Title: SCIN (Scinderin), Homo sapiens [Q9Y6U3] (entries 1 to 150 of 301)

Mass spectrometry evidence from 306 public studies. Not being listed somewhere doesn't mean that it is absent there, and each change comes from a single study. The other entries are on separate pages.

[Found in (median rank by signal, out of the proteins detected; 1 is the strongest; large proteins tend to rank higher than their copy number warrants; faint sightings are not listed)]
ovarian clear cell carcinoma cells; no. 50 of 6100 (1 study)
cartilage chondrocytes; no. 58 of 3100 (1 study)
articular chondrocytes; no. 120 of 7200 (1 study)
dental pulp; no. 92 of 870 (1 study)
cartilage; no. 78 of 620 (1 study)
articular cartilage; no. 200 of 3800 (2 studies, 52 to 350)
SK-MEL-28 cells; no. 370 of 7000 (2 studies, 150 to 580)
soleus muscle; no. 380 of 5800 (1 study)
prostate tumor orthograft (Homo sapiens with Mus musculus); no. 280 of 3000 (1 study)
MDA-MB-415 cells; no. 330 of 4000 (1 study)
imBMEP-A cells; no. 310 of 3500 (1 study)
ocular surface; no. 210 of 1600 (1 study)
kidney tubulointerstitium; no. 470 of 6800 (1 study)
terminal ileum; no. 230 of 1500 (1 study)
nasal secretions; no. 230 of 1400 (1 study)
ileum; no. 380 of 3500 (1 study)
upper respiratory tract swabs (Homo sapiens with Severe acute respiratory syndrome coronavirus 2); no. 230 of 1200 (1 study)
jejunal enterocytes; no. 550 of 6200 (1 study)
foreskin fibroblasts; no. 620 of 7200 (1 study)
ileal surface epithelium; no. 240 of 1100 (1 study)
small intestine epithelium; no. 230 of 890 (1 study)
osteosarcoma cells; no. 660 of 7100 (1 study)
tear fluid and conjunctival cells; no. 260 of 1100 (1 study)
tear fluid; no. 400 of 2400 (7 studies, 200 to 670)
TT cells; no. 740 of 8100 (1 study)
metastatic pancreatic ductal adenocarcinoma tumor; no. 700 of 7000 (1 study)
kidney cortex; no. 570 of 4600 (2 studies, 530 to 620)
intestinal organoid monolayers (Homo sapiens with microbial community); no. 700 of 6300 (1 study)
esophageal epithelium; no. 440 of 2500 (1 study)
kidney tubular epithelial cells; no. 850 of 9200 (1 study)
jejunal mucosa; no. 770 of 6400 (1 study)
prostate cancer organoids; no. 870 of 7100 (1 study)
HCCLM3 cells; no. 790 of 5800 (1 study)
proximal tubular epithelial cells; no. 840 of 6400 (1 study)
RPTEC/TERT1 cells; no. 610 of 3300 (2 studies, 430 to 800)
SW1463 cells; no. 1000 of 8600 (1 study)
ovarian carcinoma; no. 750 of 4400 (1 study)
sweat; no. 340 of 920 (2 studies, 320 to 370)
inner annulus fibrosus; no. 360 of 970 (1 study)
fibroblasts (Homo sapiens with Murine respirovirus); no. 1000 of 7300 (1 study)
NCI-H660 cells; no. 1200 of 9500 (1 study)
glioblastoma tumor; no. 710 of 3100 (1 study)
renal proximal tubular epithelial cells (Homo sapiens with BK polyomavirus); no. 1100 of 7500 (1 study)
esophagus; no. 680 of 2800 (6 studies, 280 to 1900)
kidney tubules; no. 930 of 5000 (1 study)
renal proximal tubular epithelial cells; no. 1200 of 7500 (1 study)
retinal pigment epithelium; no. 1200 of 7100 (1 study)
kidney; no. 770 of 3100 (8 studies, middle half 620 to 1000)
colon goblet cells; no. 1200 of 6800 (1 study)
iPSC-derived retinal pigment epithelium; no. 1200 of 7600 (1 study)
outer annulus fibrosus; no. 570 of 1500 (1 study)
Calu-3 cells (Homo sapiens with Severe acute respiratory syndrome coronavirus 2); no. 1300 of 7400 (3 studies, 1100 to 1800)
Caki-1 cells; no. 860 of 3400 (1 study)
NP/inner annulus fibrosus; no. 470 of 990 (1 study)
nasal mucosa; no. 990 of 4000 (1 study)
pancreatic stroma; no. 1200 of 5300 (1 study)
HFFF-TERT fibroblasts (Homo sapiens with human cytomegalovirus); no. 1200 of 5800 (1 study)
H460 cells; no. 1300 of 6500 (1 study)
SK-BR-3 cells; no. 1200 of 5600 (3 studies, 100 to 1900)
placental villi (Homo sapiens with Zika virus); no. 940 of 3200 (1 study)
iPSC-derived macrophages; no. 1000 of 3700 (3 studies, 730 to 1200)
EBC-1 cells; no. 1400 of 7100 (1 study)
mammary epithelial and breast cancer cell lines; no. 1100 of 4300 (1 study)
colon mucosa; no. 1100 of 3700 (4 studies, 880 to 1800)
Calu-3 cells; no. 1500 of 7400 (2 studies, 1300 to 1800)
osteoblasts; no. 1500 of 7100 (1 study)
nucleus pulposus; no. 520 of 830 (1 study)
placental villi; no. 1000 of 3200 (1 study)
nasal epithelium ALI culture; no. 1200 of 4300 (1 study)
midbrain organoids; no. 1500 of 6300 (1 study)
breast tumor; no. 1300 of 4800 (2 studies, 460 to 2100)
MCF-7 cells; no. 1400 of 5400 (15 studies, middle half 1100 to 2400)
nasal epithelium ALI culture (Homo sapiens with Severe acute respiratory syndrome coronavirus 2); no. 1300 of 4300 (1 study)
lung tumor; no. 1600 of 6600 (3 studies, 1400 to 3300)
Caco-2 cells (Homo sapiens with Severe acute respiratory syndrome coronavirus 2); no. 1600 of 6300 (2 studies, 470 to 2700)
gastric tumor tissue; no. 790 of 1500 (1 study)
pancreatic neuroendocrine neoplasm; no. 1700 of 7000 (1 study)
OE19 cells; no. 1200 of 3200 (1 study)
92-1 cells; no. 1200 of 2900 (1 study)
HCA2 fibroblasts; no. 950 of 2000 (1 study)
monocyte-derived macrophages; no. 1700 of 5800 (2 studies, 1400 to 1900)
olfactory bulb; no. 1200 of 3000 (2 studies, 1100 to 1300)
IGROV1 cells; no. 1600 of 5200 (1 study)
podocytes; no. 1200 of 2900 (1 study)
alveolar type 2 epithelial cells; no. 1200 of 2600 (1 study)
22Rv1 cells; no. 1700 of 4900 (3 studies, 1400 to 3000)
brainstem; no. 1500 of 4000 (1 study)
colon; no. 1600 of 4400 (4 studies, 1100 to 1800)
intestine; no. 1200 of 2400 (2 studies)
fibroblasts; no. 1900 of 6000 (2 studies, 1000 to 2900)
synovial membrane; no. 2100 of 7000 (1 study)
skull bone marrow; no. 1700 of 4300 (1 study)
3D bone model; no. 1500 of 3300 (1 study)
urinary bladder; no. 1800 of 4600 (1 study)
transplanted colon organoids; no. 1800 of 4700 (1 study)
HEK293 cells; no. 2300 of 6900 (19 studies, middle half 1600 to 3000)
THP-1 cells (Homo sapiens with Mycobacterium marinum); no. 1500 of 3100 (1 study)
giant cell tumor of bone cells; no. 2300 of 7000 (1 study)
placenta; no. 1200 of 2000 (2 studies, 830 to 1600)
urine; no. 1300 of 2200 (3 studies, 610 to 1500)
microglia; no. 2400 of 7200 (1 study)
fibroblasts (Homo sapiens with human cytomegalovirus); no. 2300 of 6600 (1 study)
fibroblastic foci; no. 1500 of 2700 (1 study)
bone marrow mesenchymal stem cells; no. 2400 of 7100 (1 study)
HFFF-TERT fibroblasts (Homo sapiens with Vaccinia virus); no. 2400 of 6900 (2 studies, 960 to 3900)
bronchoalveolar lavage fluid; no. 1300 of 1800 (1 study)
exocrine pancreas parenchyma; no. 2300 of 5900 (1 study)
white matter; no. 2100 of 5200 (2 studies, 1700 to 2500)
HFFF-TERT fibroblasts; no. 2500 of 6900 (2 studies, 910 to 4000)
skin-derived mast cells; no. 1900 of 4100 (1 study)
subcutaneous adipose tissue; no. 1900 of 3900 (2 studies, 1500 to 2300)
craniopharyngioma; no. 2200 of 5300 (1 study)
melanoma; no. 2600 of 7300 (3 studies, 1500 to 2700)
T47D cells; no. 2200 of 5300 (4 studies, 1500 to 2600)
pancreas; no. 2400 of 6300 (2 studies, 820 to 4000)
pancreatic tumor; no. 2800 of 8200 (2 studies, 2400 to 3200)
adipose tissue mast cells; no. 1700 of 3000 (1 study)
lung; no. 2900 of 8800 (3 studies, 2700 to 3800)
hippocampus; no. 2000 of 4200 (1 study)
HCC1937 cells; no. 2000 of 4100 (1 study)
sputum; no. 1500 of 2200 (2 studies, 1200 to 1800)
visceral adipose tissue; no. 1500 of 2400 (2 studies)
MFM223 and MDA-MB-231 cells; no. 2600 of 6900 (1 study)
medulla oblongata; no. 1700 of 2900 (1 study)
colorectal tumor; no. 3200 of 10000 (1 study)
OE33 cells; no. 1900 of 3700 (1 study)
kidney organoids; no. 2000 of 3800 (2 studies, 1600 to 2400)
epidermis; no. 1700 of 2600 (1 study)
HPAF-II cells; no. 2300 of 4900 (1 study)
monocyte-derived mature dendritic cells (Homo sapiens with Human alphaherpesvirus 1); no. 2100 of 3900 (1 study)
colorectal adenoma; no. 2400 of 5200 (2 studies, 2400 to 2500)
VCaP cells; no. 2700 of 6300 (2 studies, 1800 to 3600)
honeycomb cyst airway; no. 2100 of 3500 (1 study)
bile duct; no. 2400 of 4600 (1 study)
Caco-2 cells; no. 3000 of 7100 (2 studies, 2700 to 3300)
monocyte-derived mature dendritic cells; no. 2200 of 3900 (1 study)
skin mast cells; no. 2000 of 2900 (1 study)
pancreatic tumor epithelium; no. 2000 of 3200 (1 study)
mature monocyte-derived dendritic cells; no. 2200 of 3800 (1 study)
dental pulp stem cells; no. 2400 of 4400 (1 study)
HEK293 Flp-In cells; no. 3400 of 8400 (1 study)
ACHN cells; no. 2100 of 3400 (1 study)
Hs 578T cells; no. 2700 of 5500 (1 study)
T-REx-293 cells; no. 3200 of 7100 (2 studies, 2800 to 3600)
monocyte-derived mature dendritic cells (Homo sapiens with Human alphaherpesvirus 2); no. 2400 of 3800 (1 study)
brain; no. 2900 of 5700 (2 studies, 2300 to 3500)
macrophages; no. 2400 of 3900 (1 study)
patient-derived tumoroids; no. 3200 of 6600 (1 study)
Huh7 cells; no. 3700 of 9100 (2 studies, 3200 to 4300)
tonsil; no. 2800 of 5000 (1 study)